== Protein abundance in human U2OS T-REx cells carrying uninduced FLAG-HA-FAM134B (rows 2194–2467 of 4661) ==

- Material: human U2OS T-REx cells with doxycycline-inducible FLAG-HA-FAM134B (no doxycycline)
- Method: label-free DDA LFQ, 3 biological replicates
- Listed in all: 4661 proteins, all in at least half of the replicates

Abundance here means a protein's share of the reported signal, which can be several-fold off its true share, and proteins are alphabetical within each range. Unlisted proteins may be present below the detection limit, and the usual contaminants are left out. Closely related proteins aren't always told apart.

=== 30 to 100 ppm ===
Gene	Protein name
AACS	Acetoacetyl-CoA synthetase
AAMP	Angio-associated migratory cell protein
AIFM2	Ferroptosis suppressor protein 1
ARMC6	Armadillo repeat-containing protein 6
BIN1	Myc box-dependent-interacting protein 1
BRIX1	Ribosome biogenesis protein BRX1 homolog
C8orf82	UPF0598 protein C8orf82
CAMK2D	Calcium/calmodulin-dependent protein kinase type II subunit delta
CASP7	Caspase-7
CCDC22	Coiled-coil domain-containing protein 22
CCZ1/CCZ1B	Vacuolar fusion protein CCZ1 homolog
CISD2	CDGSH iron-sulfur domain-containing protein 2
CLPB	Mitochondrial disaggregase
COQ8B	Atypical kinase COQ8B, mitochondrial
CTBP1	C-terminal-binding protein 1
CWF19L1	CWF19-like protein 1
DCPS	m7GpppX diphosphatase
DDAH2	Putative hydrolase DDAH2
DLG1	Disks large homolog 1
EARS2	Nondiscriminating glutamyl-tRNA synthetase EARS2, mitochondrial
ERAL1	GTPase Era, mitochondrial
FASTKD2	FAST kinase domain-containing protein 2, mitochondrial
FBL	rRNA 2'-O-methyltransferase fibrillarin
FUBP3	Far upstream element-binding protein 3
GGA2	ADP-ribosylation factor-binding protein GGA2
GNA11	Guanine nucleotide-binding protein subunit alpha-11
GNL1	Guanine nucleotide-binding protein-like 1
GRWD1	Glutamate-rich WD repeat-containing protein 1
GTF2E1	General transcription factor IIE subunit 1
H2AC20/H2AC18	Histone H2A type 2-C
KIAA1143	Uncharacterized protein KIAA1143
LCMT1	Leucine carboxyl methyltransferase 1
MICALL1	MICAL-like protein 1
MRPL16	Large ribosomal subunit protein uL16m
MRPL19	Large ribosomal subunit protein bL19m
MRPL49	Large ribosomal subunit protein mL49
MTOR	Serine/threonine-protein kinase mTOR
NCBP1	Nuclear cap-binding protein subunit 1
NDRG2	Protein NDRG2
NT5C	5'(3')-deoxyribonucleotidase, cytosolic type
NUP43	Nucleoporin Nup43
OTULIN	Ubiquitin thioesterase otulin
PLEK2	Pleckstrin-2
PPP4R3A	Serine/threonine-protein phosphatase 4 regulatory subunit 3A
PREB	Guanine nucleotide-exchange factor SEC12
SDF2L1	Stromal cell-derived factor 2-like protein 1
SEC14L2	SEC14-like protein 2
SERF2	Small EDRK-rich factor 2
SHCBP1	SHC SH2 domain-binding protein 1
SLC30A1	Proton-coupled zinc antiporter SLC30A1
SMG1	Serine/threonine-protein kinase SMG1
SPTLC1	Serine palmitoyltransferase 1
STXBP2	Syntaxin-binding protein 2
THYN1	Thymocyte nuclear protein 1
TIMM10	Mitochondrial import inner membrane translocase subunit Tim10
TMPO	Lamina-associated polypeptide 2, isoform alpha
TMX2	Thioredoxin-related transmembrane protein 2
TUBGCP3	Gamma-tubulin complex component 3
UBAP2	Ubiquitin-associated protein 2
UTP4	U3 small nucleolar RNA-associated protein 4 homolog
VTI1B	Vesicle transport through interaction with t-SNAREs homolog 1B
WASF2	Actin-binding protein WASF2
WDR64	WD repeat-containing protein 64

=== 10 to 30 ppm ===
Gene name	Protein name
AAGAB	Alpha- and gamma-adaptin-binding protein p34
AAK1	AP2-associated protein kinase 1
AAR2	Protein AAR2 homolog
ABHD11	sn-1-specific diacylglycerol lipase ABHD11
ABLIM1	Actin-binding LIM protein 1
ABRACL	Costars family protein ABRACL
ACADSB	Short/branched chain specific acyl-CoA dehydrogenase, mitochondrial
ADA	Adenosine deaminase
ADD1	Alpha-adducin
AFG2A	ATPase family gene 2 protein homolog A
AGL	Glycogen debranching enzyme
ALDH4A1	Delta-1-pyrroline-5-carboxylate dehydrogenase, mitochondrial
AMDHD2	N-acetylglucosamine-6-phosphate deacetylase
APIP	Methylthioribulose-1-phosphate dehydratase
APPL1	DCC-interacting protein 13-alpha
ARF6	ADP-ribosylation factor 6
ARFGEF2	Brefeldin A-inhibited guanine nucleotide-exchange protein 2
ARMC8	Armadillo repeat-containing protein 8
ARMCX3	Armadillo repeat-containing X-linked protein 3
ARPC1A	Actin-related protein 2/3 complex subunit 1A
ARPC5L	Actin-related protein 2/3 complex subunit 5-like protein
ASMTL	Probable bifunctional dTTP/UTP pyrophosphatase/methyltransferase protein
ATP6AP2	Renin receptor
ATP6V1D	V-type proton ATPase subunit D
BMI1	Polycomb complex protein BMI-1
BPNT2	Golgi-resident adenosine 3',5'-bisphosphate 3'-phosphatase
BTF3L4	Transcription factor BTF3 homolog 4
CAB39	Calcium-binding protein 39
CAPZA2	F-actin-capping protein subunit alpha-2
CASP8	Caspase-8
CCDC25	Coiled-coil domain-containing protein 25
CCDC50	Coiled-coil domain-containing protein 50
CCNT1	Cyclin-T1
CD46	Membrane cofactor protein
CDC42EP4	Cdc42 effector protein 4
CDK5RAP3	CDK5 regulatory subunit-associated protein 3
CDK7	Cyclin-dependent kinase 7
CEP192	Centrosomal protein of 192 kDa
CHML	Rab proteins geranylgeranyltransferase component A 2
CLNS1A	Methylosome subunit pICln
CMC2	COX assembly mitochondrial protein 2 homolog
CMSS1	Protein CMSS1
CMTR1	Cap-specific mRNA (nucleoside-2'-O-)-methyltransferase 1
COQ6	Ubiquinone biosynthesis monooxygenase COQ6, mitochondrial
CREBBP	CREB-binding protein
CTSZ	Cathepsin Z
DBN1	Drebrin
DCP1B	mRNA-decapping enzyme 1B
DCTD	Deoxycytidylate deaminase
DCUN1D5	DCN1-like protein 5
DDI2	Protein DDI1 homolog 2
DDX27	Probable ATP-dependent RNA helicase DDX27
DEK	Protein DEK
DHPS	Deoxyhypusine synthase
DYNLRB1/DYNLRB2	Dynein light chain roadblock-type 1
EHBP1L1	EH domain-binding protein 1-like protein 1
EIF4E2	Eukaryotic translation initiation factor 4E type 2
ELAVL1	ELAV-like protein 1
EMC7	Endoplasmic reticulum membrane protein complex subunit 7
EPG5	Ectopic P granules protein 5 homolog
ERAP1	Endoplasmic reticulum aminopeptidase 1
EXOSC10	Exosome complex component 10
EXOSC2	Exosome complex component RRP4
EXOSC6	Exosome complex component MTR3
FAM120A	Constitutive coactivator of PPAR-gamma-like protein 1
FECH	Ferrochelatase, mitochondrial
FNTA	Protein farnesyltransferase/geranylgeranyltransferase type-1 subunit alpha
FRYL	Protein furry homolog-like
GALNT7	N-acetylgalactosaminyltransferase 7
GATAD2B	Transcriptional repressor p66-beta
GCC2	GRIP and coiled-coil domain-containing protein 2
GINS1	DNA replication complex GINS protein PSF1
GLRX5	Glutaredoxin-related protein 5, mitochondrial
GNG12	Guanine nucleotide-binding protein G(I)/G(S)/G(O) subunit gamma-12
GNG5	Guanine nucleotide-binding protein G(I)/G(S)/G(O) subunit gamma-5
GOLGA3	Golgin subfamily A member 3
GOSR1	Golgi SNAP receptor complex member 1
GRIPAP1	GRIP1-associated protein 1
GTF2E2	Transcription initiation factor IIE subunit beta
HARS2	Histidine--tRNA ligase, mitochondrial
HDAC1	Histone deacetylase 1
HDHD2	Haloacid dehalogenase-like hydrolase domain-containing protein 2
HEBP2	Heme-binding protein 2
HSDL1	Inactive hydroxysteroid dehydrogenase-like protein 1
HSF1	Heat shock factor protein 1
HSPA14	Heat shock 70 kDa protein 14
HSPE1-MOB4	10 kDa heat shock protein, mitochondrial
IDH2	Isocitrate dehydrogenase [NADP], mitochondrial
IDH3G	Isocitrate dehydrogenase [NAD] subunit gamma, mitochondrial
IDI1	Isopentenyl-diphosphate Delta-isomerase 1
INPP4A	Inositol polyphosphate-4-phosphatase type I A
IPO11	Importin-11
IRF2BP2	Interferon regulatory factor 2-binding protein 2
ISOC2	Isochorismatase domain-containing protein 2
KATNAL2	Katanin p60 ATPase-containing subunit A-like 2
KCMF1	E3 ubiquitin-protein ligase KCMF1
KIAA1217	Sickle tail protein homolog
KIF1B	Kinesin-like protein KIF1B
KIF3A	Kinesin-like protein KIF3A
KIF3B	Kinesin-like protein KIF3B
KNTC1	Kinetochore-associated protein 1
LAMA5	Laminin subunit alpha-5
LAMTOR1	Ragulator complex protein LAMTOR1
LARP7	La-related protein 7
LSM5	U6 snRNA-associated Sm-like protein LSm5
LZTFL1	Leucine zipper transcription factor-like protein 1
M0QYT0	RRM domain-containing protein
MAGEA1	Melanoma-associated antigen 1
MAGEB2	Melanoma-associated antigen B2
MAIP1	m-AAA protease-interacting protein 1, mitochondrial
MAPRE3	Microtubule-associated protein RP/EB family member 3
MCAT	Malonyl-CoA-acyl carrier protein transacylase, mitochondrial
MDN1	Midasin
MIX23	Protein MIX23
MMUT	Methylmalonyl-CoA mutase, mitochondrial
MOCS2	Molybdopterin synthase catalytic subunit
MRPL14	Large ribosomal subunit protein uL14m
MRPL38	Large ribosomal subunit protein mL38
MRPL41	Large ribosomal subunit protein mL41
MRPS18A	Large ribosomal subunit protein mL66
MRPS31	Small ribosomal subunit protein mS31
MT1E	Metallothionein-1E
MYBBP1A	Myb-binding protein 1A
NAA25	N-alpha-acetyltransferase 25, NatB auxiliary subunit
NDUFAF2	NADH dehydrogenase [ubiquinone] 1 alpha subcomplex assembly factor 2
NDUFV1	NADH dehydrogenase [ubiquinone] flavoprotein 1, mitochondrial
NFS1	Cysteine desulfurase
NR2C1	Nuclear receptor subfamily 2 group C member 1
NTPCR	Cancer-related nucleoside-triphosphatase
NUBP1	Cytosolic Fe-S cluster assembly factor NUBP1
NUCKS1	Nuclear ubiquitous casein and cyclin-dependent kinase substrate 1
NUMB	Protein numb homolog
NUP160	Nuclear pore complex protein Nup160
NUP58	Nucleoporin p58/p45
P3H3	Prolyl 3-hydroxylase 3
PAK1	Serine/threonine-protein kinase PAK 1
PARD3	Partitioning defective 3 homolog
PATL1	Protein PAT1 homolog 1
PDCD10	Programmed cell death protein 10
PDXDC1	Pyridoxal-dependent decarboxylase domain-containing protein 1
PEX5	Peroxisomal targeting signal 1 receptor
PHF6	PHD finger protein 6
PITRM1	Presequence protease, mitochondrial
POLR1C	DNA-directed RNA polymerases I and III subunit RPAC1
POLR2J/POLR2J3/POLR2J2	DNA-directed RNA polymerase II subunit RPB11-a
POLR3C	DNA-directed RNA polymerase III subunit RPC3
PON2	Serum paraoxonase/arylesterase 2
PPM1B	Protein phosphatase 1B
PPP1R2/PPP1R2B	Protein phosphatase inhibitor 2
PRPF31	U4/U6 small nuclear ribonucleoprotein Prp31
RAB31	Ras-related protein Rab-31
RABGGTB	Geranylgeranyl transferase type-2 subunit beta
RAD21	Double-strand-break repair protein rad21 homolog
RANBP10	Ran-binding protein 10
RBBP5	Retinoblastoma-binding protein 5
RIPOR1	Rho family-interacting cell polarization regulator 1
RNASEH2A	Ribonuclease H2 subunit A
RPAP1	RNA polymerase II-associated protein 1
RTCA	RNA 3'-terminal phosphate cyclase
SBNO1	Protein strawberry notch homolog 1
SCAMP3	Secretory carrier-associated membrane protein 3
SCO1	Protein SCO1 homolog, mitochondrial
SDSL	Serine dehydratase-like
SEPTIN5	Septin-5
SERPINB1	Leukocyte elastase inhibitor
SH3KBP1	SH3 domain-containing kinase-binding protein 1
SLAIN2	SLAIN motif-containing protein 2
SLC16A1	Monocarboxylate transporter 1
SLC25A11	Mitochondrial 2-oxoglutarate/malate carrier protein
SMAP1	Stromal membrane-associated protein 1
SMARCB1	SWI/SNF-related matrix-associated actin-dependent regulator of chromatin subfamily B member 1
SMARCD2	SWI/SNF-related matrix-associated actin-dependent regulator of chromatin subfamily D member 2
SNRNP40	U5 small nuclear ribonucleoprotein 40 kDa protein
SNRPC	U1 small nuclear ribonucleoprotein C
SOAT1	Sterol O-acyltransferase 1
SPART	Spartin
SPTLC2	Serine palmitoyltransferase 2
SRSF7	Serine/arginine-rich splicing factor 7
STK4	Serine/threonine-protein kinase 4
TAB1	TGF-beta-activated kinase 1 and MAP3K7-binding protein 1
TBC1D13	TBC1 domain family member 13
THUMPD3	tRNA (guanine(6)-N(2))-methyltransferase THUMP3
TIMM23/TIMM23B	Mitochondrial import inner membrane translocase subunit Tim23
TJP1	Tight junction protein 1
TLK2	Serine/threonine-protein kinase tousled-like 2
TM9SF2	Transmembrane 9 superfamily member 2
TMEM214	Transmembrane protein 214
TRIM32	E3 ubiquitin-protein ligase TRIM32
TRIM47	E3 ubiquitin-protein ligase TRIM47
TRIM5	Tripartite motif-containing protein 5
TRIP11	Thyroid receptor-interacting protein 11
TRMT61A	tRNA (adenine(58)-N(1))-methyltransferase catalytic subunit TRMT61A
TRNT1	CCA tRNA nucleotidyltransferase 1, mitochondrial
TRUB1	Pseudouridylate synthase TRUB1
TTC27	Tetratricopeptide repeat protein 27
TTI1	TELO2-interacting protein 1 homolog
UBL4A	Ubiquitin-like protein 4A
UCK2	Uridine-cytidine kinase 2
USP10	Ubiquitin carboxyl-terminal hydrolase 10
VPS16	Vacuolar protein sorting-associated protein 16 homolog
VPS33A	Vacuolar protein sorting-associated protein 33A
VPS36	Vacuolar protein-sorting-associated protein 36
VPS52	Vacuolar protein sorting-associated protein 52 homolog
WAPL	Wings apart-like protein homolog
WDR36	WD repeat-containing protein 36
WDR43	WD repeat-containing protein 43
XAB2	Pre-mRNA-splicing factor SYF1
ZC3HAV1L	Zinc finger CCCH-type antiviral protein 1-like
ZNFX1	NFX1-type zinc finger-containing protein 1
ZNRD2	Protein ZNRD2
ZPR1	Zinc finger protein ZPR1